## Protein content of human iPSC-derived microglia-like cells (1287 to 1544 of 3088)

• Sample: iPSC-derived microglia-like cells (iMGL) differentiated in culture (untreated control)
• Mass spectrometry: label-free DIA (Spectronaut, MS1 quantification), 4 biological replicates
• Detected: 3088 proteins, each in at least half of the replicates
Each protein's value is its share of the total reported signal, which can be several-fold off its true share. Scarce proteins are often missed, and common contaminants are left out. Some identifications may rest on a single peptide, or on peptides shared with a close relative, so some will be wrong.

• ACADSB, Short/branched chain specific acyl-CoA dehydrogenase, mitochondrial  110 ppm
• AKR7A2, Aflatoxin B1 aldehyde reductase member 2  100 ppm
• STING1, Stimulator of interferon genes protein  100 ppm
• BCL2L13, Bcl-2-like protein 13  100 ppm
• GLRX3, Glutaredoxin-3  100 ppm
• TNPO2, Transportin-2  100 ppm
• STK4, Serine/threonine-protein kinase 4  100 ppm
• GIMAP1, GTPase IMAP family member 1  100 ppm
• CBX3, Chromobox protein homolog 3  100 ppm
• PNKD, Probable thioesterase PNKD  100 ppm
• EIF3E, Eukaryotic translation initiation factor 3 subunit E  100 ppm
• CCDC93, Coiled-coil domain-containing protein 93  100 ppm
• NUBP2, Cytosolic Fe-S cluster assembly factor NUBP2  100 ppm
• RHEB, GTP-binding protein Rheb  100 ppm
• ATP5MG, ATP synthase F(0) complex subunit g, mitochondrial  100 ppm
• SPR, Sepiapterin reductase  100 ppm
• WBP2, WW domain-binding protein 2  100 ppm
• TMX3, Protein disulfide-isomerase TMX3  100 ppm
• FAF2, FAS-associated factor 2  100 ppm
• SDHB, Succinate dehydrogenase [ubiquinone] iron-sulfur subunit, mitochondrial  100 ppm
• RRAS, Ras-related protein R-Ras  100 ppm
• GATM, Glycine amidinotransferase, mitochondrial  100 ppm
• BTF3L4, Transcription factor BTF3 homolog 4  100 ppm
• PET100, Protein PET100 homolog, mitochondrial  100 ppm
• ATG7, Ubiquitin-like modifier-activating enzyme ATG7  100 ppm
• LARS1, Leucine--tRNA ligase, cytoplasmic  100 ppm
• SGSH, N-sulphoglucosamine sulphohydrolase  100 ppm
• ACSF2, Medium-chain acyl-CoA ligase ACSF2, mitochondrial  100 ppm
• PPT1, Palmitoyl-protein thioesterase 1  100 ppm
• PCBP3, Poly(rC)-binding protein 3  100 ppm
• THOP1, Thimet oligopeptidase  100 ppm
• CACYBP, Calcyclin-binding protein  100 ppm
• CMKLR1, Chemerin-like receptor 1  100 ppm
• TPMT, Thiopurine S-methyltransferase  100 ppm
• PTP4A2/PTP4A1, Protein tyrosine phosphatase type IVA 2  100 ppm
• ECHS1, Enoyl-CoA hydratase, mitochondrial  100 ppm
• GIMAP4, GTPase IMAP family member 4  100 ppm
• DNAJB1, DnaJ homolog subfamily B member 1  100 ppm
• MYO1E, Unconventional myosin-Ie  100 ppm
• STAT3, Signal transducer and activator of transcription 3  100 ppm
• VPS16, Vacuolar protein sorting-associated protein 16 homolog  100 ppm
• RBBP4, Histone-binding protein RBBP4  100 ppm
• SF3B1, Splicing factor 3B subunit 1  100 ppm
• USP4, Ubiquitin carboxyl-terminal hydrolase 4  100 ppm, found in 3 of 4
• PSMD4, 26S proteasome non-ATPase regulatory subunit 4  100 ppm
• NUDT5, ADP-sugar pyrophosphatase  100 ppm
• CIAO1, Probable cytosolic iron-sulfur protein assembly protein CIAO1  100 ppm
• BCKDK, Branched-chain alpha-ketoacid dehydrogenase kinase  100 ppm
• WAS, Actin nucleation-promoting factor WAS  100 ppm
• PALD1, Paladin  100 ppm
• PAFAH1B3, Platelet-activating factor acetylhydrolase IB subunit alpha1  100 ppm
• NEK7, Serine/threonine-protein kinase Nek7  99 ppm
• VTA1, Vacuolar protein sorting-associated protein VTA1 homolog  99 ppm
• C3, Complement C3  99 ppm
• CBFB, Core-binding factor subunit beta  99 ppm
• ASAP1, Arf-GAP with SH3 domain, ANK repeat and PH domain-containing protein 1  99 ppm
• POFUT1, GDP-fucose protein O-fucosyltransferase 1  99 ppm
• FLII, Protein flightless-1 homolog  99 ppm
• SLC30A7, Zinc transporter 7  99 ppm
• FUBP3, Far upstream element-binding protein 3  99 ppm
• ADI1, Acireductone dioxygenase  98 ppm
• SLC38A7, Sodium-coupled neutral amino acid transporter 7  98 ppm
• DNPEP, Aspartyl aminopeptidase  98 ppm
• AHNAK, Neuroblast differentiation-associated protein AHNAK  98 ppm
• SNRNP70, U1 small nuclear ribonucleoprotein 70 kDa  98 ppm
• KPNA3, Importin subunit alpha-4  98 ppm
• DMAC1, Distal membrane-arm assembly complex protein 1  98 ppm
• DOCK8, Dedicator of cytokinesis protein 8  97 ppm
• CPQ, Carboxypeptidase Q  97 ppm
• TBC1D15, TBC1 domain family member 15  97 ppm
• SUGT1, Protein SGT1 homolog  97 ppm
• RNASET2, Ribonuclease T2  97 ppm
• GATD1, Glutamine amidotransferase-like class 1 domain-containing protein 1  96 ppm
• RPLP2, Large ribosomal subunit protein P2  96 ppm
• CD68, Macrosialin  96 ppm
• NUDT21, Cleavage and polyadenylation specificity factor subunit 5  96 ppm
• PPP2R2A, Serine/threonine-protein phosphatase 2A 55 kDa regulatory subunit B alpha isoform  96 ppm
• FKBP15, FK506-binding protein 15  96 ppm
• HDHD3, Haloacid dehalogenase-like hydrolase domain-containing protein 3  96 ppm
• PDCD10, Programmed cell death protein 10  96 ppm
• UBA2, SUMO-activating enzyme subunit 2  96 ppm
• PKN1, Serine/threonine-protein kinase N1  96 ppm
• PPP1CB, Serine/threonine-protein phosphatase PP1-beta catalytic subunit  95 ppm
• PGRMC2, Membrane-associated progesterone receptor component 2  95 ppm
• TOMM70, Mitochondrial import receptor subunit TOM70  95 ppm
• C1QBP, Complement component 1 Q subcomponent-binding protein, mitochondrial  95 ppm
• DYNLT3, Dynein light chain Tctex-type 3  95 ppm
• NME3, Nucleoside diphosphate kinase 3  95 ppm
• SKAP2, Src kinase-associated phosphoprotein 2  95 ppm
• H3C1/H3-3A/H3-4/…, Histone H3.1  95 ppm
• EMC1, ER membrane protein complex subunit 1  95 ppm
• TSFM, Elongation factor Ts, mitochondrial  95 ppm
• AP3M1, AP-3 complex subunit mu-1  95 ppm
• PRXL2A, Peroxiredoxin-like 2A  95 ppm
• ITGAX, Integrin alpha-X  95 ppm
• PDPR, Pyruvate dehydrogenase phosphatase regulatory subunit, mitochondrial  94 ppm
• ELMO2, Engulfment and cell motility protein 2  94 ppm
• YBX1, Y-box-binding protein 1  94 ppm
• GNAI3, Guanine nucleotide-binding protein G(i) subunit alpha-3  94 ppm
• NDUFC2, NADH dehydrogenase [ubiquinone] 1 subunit C2  94 ppm
• VPS33A, Vacuolar protein sorting-associated protein 33A  94 ppm
• SLC43A3, Equilibrative nucleobase transporter 1  94 ppm
• PLOD1, Procollagen-lysine,2-oxoglutarate 5-dioxygenase 1  94 ppm
• ERLIN2, Erlin-2  93 ppm
• MYO9B, Unconventional myosin-IXb  93 ppm
• CAMK1, Calcium/calmodulin-dependent protein kinase type 1  93 ppm
• NSDHL, Sterol-4-alpha-carboxylate 3-dehydrogenase, decarboxylating  93 ppm
• STK24, Serine/threonine-protein kinase 24  93 ppm
• CYBC1, Cytochrome b-245 chaperone 1  93 ppm
• SNRPA, U1 small nuclear ribonucleoprotein A  92 ppm
• ATP11C, Phospholipid-transporting ATPase IG  92 ppm
• STT3B, Dolichyl-diphosphooligosaccharide--protein glycosyltransferase subunit STT3B  92 ppm
• LILRB1, Leukocyte immunoglobulin-like receptor subfamily B member 1  92 ppm
• MAP1LC3B2/MAP1LC3B/MAP1LC3A, Microtubule-associated protein 1 light chain 3 beta 2  92 ppm
• INPP5F, Phosphatidylinositide phosphatase SAC2  92 ppm
• DDAH2, Putative hydrolase DDAH2  92 ppm
• APOO, MICOS complex subunit MIC26  92 ppm
• GCLM, Glutamate--cysteine ligase regulatory subunit  92 ppm
• SCRN1, Secernin-1  92 ppm
• HIKESHI, Protein Hikeshi  92 ppm
• LRRC47, Leucine-rich repeat-containing protein 47  92 ppm
• BLMH, Bleomycin hydrolase  91 ppm
• SPRYD4, SPRY domain-containing protein 4  91 ppm
• SUMO1P1/SUMO1, Small ubiquitin-related modifier 5  91 ppm
• NDUFA5, NADH dehydrogenase [ubiquinone] 1 alpha subcomplex subunit 5  91 ppm
• GIMAP8, GTPase IMAP family member 8  91 ppm
• UCHL3, Ubiquitin carboxyl-terminal hydrolase isozyme L3  91 ppm
• ILVBL, 2-hydroxyacyl-CoA lyase 2  91 ppm
• GFUS, GDP-L-fucose synthase  91 ppm
• EIF4E, Eukaryotic translation initiation factor 4E  91 ppm
• COX20, Cytochrome c oxidase assembly protein COX20, mitochondrial  91 ppm
• NDUFB11, NADH dehydrogenase [ubiquinone] 1 beta subcomplex subunit 11, mitochondrial  91 ppm
• SPCS3, Signal peptidase complex subunit 3  90 ppm
• OSBPL11/OSBPL10, Oxysterol-binding protein-related protein 11  90 ppm
• STAB1, Stabilin-1  90 ppm
• DYNLRB2/DYNLRB1, Dynein light chain roadblock-type 2  90 ppm
• NPC1, NPC intracellular cholesterol transporter 1  90 ppm
• COMMD3, COMM domain-containing protein 3  90 ppm
• DDX19A/DDX19B, ATP-dependent RNA helicase DDX19A  90 ppm
• TUBB6, Tubulin beta-6 chain  90 ppm
• TRAM1, Translocating chain-associated membrane protein 1  90 ppm
• GFM1, Elongation factor G, mitochondrial  90 ppm
• EIF3D, Eukaryotic translation initiation factor 3 subunit D  90 ppm
• PRMT5, Protein arginine N-methyltransferase 5  90 ppm
• RPL13A, Large ribosomal subunit protein uL13  90 ppm
• CRK, Adapter molecule crk  90 ppm
• MAGT1, Dolichyl-diphosphooligosaccharide--protein glycosyltransferase subunit MAGT1  90 ppm
• EIF2B1, Translation initiation factor eIF2B subunit alpha  89 ppm
• TAP2, Antigen peptide transporter 2  89 ppm
• RABEP1, Rab GTPase-binding effector protein 1  89 ppm
• MAP2K2, Dual specificity mitogen-activated protein kinase kinase 2  89 ppm
• UBE2K, Ubiquitin-conjugating enzyme E2 K  89 ppm
• SEC23IP, SEC23-interacting protein  89 ppm
• CISD2, CDGSH iron-sulfur domain-containing protein 2  89 ppm
• COMMD4, COMM domain-containing protein 4  89 ppm
• PGAM5, Serine/threonine-protein phosphatase PGAM5, mitochondrial  89 ppm
• RIPK3, Receptor-interacting serine/threonine-protein kinase 3  89 ppm
• ATG3, Ubiquitin-like-conjugating enzyme ATG3  88 ppm
• API5, Apoptosis inhibitor 5  88 ppm
• NUBP1, Cytosolic Fe-S cluster assembly factor NUBP1  88 ppm
• SHTN1, Shootin-1  88 ppm
• ADAP1, Arf-GAP with dual PH domain-containing protein 1  88 ppm
• CIAO2A, Cytosolic iron-sulfur assembly component 2A  88 ppm
• CYB561A3, Lysosomal membrane ascorbate-dependent ferrireductase CYB561A3  88 ppm
• ZMPSTE24, CAAX prenyl protease 1 homolog  88 ppm
• ERG28, Ergosterol biosynthetic protein 28 homolog  88 ppm
• CTBP1, C-terminal-binding protein 1  88 ppm
• STK10, Serine/threonine-protein kinase 10  88 ppm
• PTPN12, Tyrosine-protein phosphatase non-receptor type 12  87 ppm
• GIT2, ARF GTPase-activating protein GIT2  87 ppm
• SLC17A5, Sialin  87 ppm
• OAT, Ornithine aminotransferase, mitochondrial  87 ppm
• RMDN1, Regulator of microtubule dynamics protein 1  87 ppm
• DCTN3, Dynactin subunit 3  87 ppm
• UBE2L6, Ubiquitin/ISG15-conjugating enzyme E2 L6  87 ppm
• ADK, Adenosine kinase  87 ppm
• STX6, Syntaxin-6  87 ppm
• GMPS, GMP synthase [glutamine-hydrolyzing]  87 ppm
• CYP2S1, Cytochrome P450 2S1  86 ppm
• PTGR1, Prostaglandin reductase 1  86 ppm
• PSME3, Proteasome activator complex subunit 3  86 ppm
• ARHGEF2, Rho guanine nucleotide exchange factor 2  86 ppm
• RANBP1, Ran-specific GTPase-activating protein  86 ppm
• LNPEP, Leucyl-cystinyl aminopeptidase  86 ppm
• PGP, Glycerol-3-phosphate phosphatase  86 ppm
• VPS18, Vacuolar protein sorting-associated protein 18 homolog  85 ppm
• WDR77, Methylosome protein WDR77  85 ppm
• PIK3AP1, Phosphoinositide 3-kinase adapter protein 1  85 ppm
• PGM1, Phosphoglucomutase-1  85 ppm
• KLC1, Kinesin light chain 1  85 ppm
• TP53RK, EKC/KEOPS complex subunit TP53RK  85 ppm
• CYP27A1, Sterol 26-hydroxylase, mitochondrial  85 ppm
• NADK, NAD kinase  85 ppm
• KPNA6, Importin subunit alpha-7  85 ppm
• MPI, Mannose-6-phosphate isomerase  85 ppm
• ABHD12, Lysophosphatidylserine lipase ABHD12  85 ppm
• LRP1, Prolow-density lipoprotein receptor-related protein 1  84 ppm
• ANXA3, Annexin A3  84 ppm
• MAP4, Microtubule-associated protein 4  84 ppm
• LRRC25, Leucine-rich repeat-containing protein 25  84 ppm
• AP3S1, AP-3 complex subunit sigma-1  84 ppm
• ATP1B1, Sodium/potassium-transporting ATPase subunit beta-1  84 ppm
• SNAP23, Synaptosomal-associated protein 23  84 ppm
• DYSF, Dysferlin  84 ppm
• SRP54, Signal recognition particle subunit SRP54  84 ppm
• MBOAT7, Membrane-bound acylglycerophosphatidylinositol O-acyltransferase MBOAT7  84 ppm
• ACADS, Short-chain specific acyl-CoA dehydrogenase, mitochondrial  84 ppm
• VPS4A, Vacuolar protein sorting-associated protein 4A  84 ppm
• KDSR, 3-ketodihydrosphingosine reductase  84 ppm
• PSTPIP1, Proline-serine-threonine phosphatase-interacting protein 1  83 ppm
• CTBS, Di-N-acetylchitobiase  83 ppm
• TFG, Protein TFG  83 ppm
• TSN, Translin  83 ppm
• ALDOC, Fructose-bisphosphate aldolase C  83 ppm
• TOR1AIP1, Torsin-1A-interacting protein 1  83 ppm
• H1-0, Histone H1.0  83 ppm
• AGPS, Alkyldihydroxyacetonephosphate synthase, peroxisomal  83 ppm
• CUX1, Homeobox protein cut-like 1  83 ppm
• NIT1, Deaminated glutathione amidase  83 ppm
• GMPPB, Mannose-1-phosphate guanylyltransferase catalytic subunit beta  83 ppm
• GSPT1, Eukaryotic peptide chain release factor GTP-binding subunit ERF3A  83 ppm
• ARPC5L, Actin-related protein 2/3 complex subunit 5-like protein  83 ppm
• PGPEP1, Pyroglutamyl-peptidase 1  83 ppm
• SELENOH, Selenoprotein H  82 ppm
• FLVCR2, Choline/ethanolamine transporter FLVCR2  82 ppm
• RBM8A, RNA-binding protein 8A  82 ppm
• POLDIP2, Polymerase delta-interacting protein 2  82 ppm
• RPA3, Replication protein A 14 kDa subunit  82 ppm
• PMVK, Phosphomevalonate kinase  82 ppm
• CHMP2A, Charged multivesicular body protein 2a  82 ppm
• MTAP, S-methyl-5'-thioadenosine phosphorylase  82 ppm
• OAS2, 2'-5'-oligoadenylate synthase 2  82 ppm
• ALDH18A1, Delta-1-pyrroline-5-carboxylate synthase  82 ppm
• FHOD1, FH1/FH2 domain-containing protein 1  82 ppm
• GALNS, N-acetylgalactosamine-6-sulfatase  81 ppm
• TM9SF2, Transmembrane 9 superfamily member 2  81 ppm
• CAMK2D, Calcium/calmodulin-dependent protein kinase type II subunit delta  81 ppm
• ITSN1/ITSN2, Intersectin-1  81 ppm
• GSDME, Gasdermin-E  81 ppm
• GGA1, ADP-ribosylation factor-binding protein GGA1  81 ppm
• RTN1, Reticulon-1  81 ppm
• STARD3NL, STARD3 N-terminal-like protein  81 ppm
• NEDD8, Ubiquitin-like protein NEDD8  81 ppm
• SERPINH1, Serpin H1  81 ppm
• TMEM50A, Transmembrane protein 50A  81 ppm
• NADK2, NAD kinase 2, mitochondrial  81 ppm
• ACSS2, Acetyl-coenzyme A synthetase, cytoplasmic  81 ppm
• EIF3F, Eukaryotic translation initiation factor 3 subunit F  81 ppm
• SCAMP3, Secretory carrier-associated membrane protein 3  81 ppm
• ABI3, ABI gene family member 3  81 ppm
• CTNND1, Catenin delta-1  81 ppm
• ARMC10, Armadillo repeat-containing protein 10  81 ppm
• MAPKAPK3, MAP kinase-activated protein kinase 3  81 ppm
• MTHFD1L, Monofunctional C1-tetrahydrofolate synthase, mitochondrial  81 ppm
• BPNT1, 3'(2'),5'-bisphosphate nucleotidase 1  81 ppm
• ARFIP1, Arfaptin-1  81 ppm
• STX12, Syntaxin-12  80 ppm
• BRCC3, Lys-63-specific deubiquitinase BRCC36  80 ppm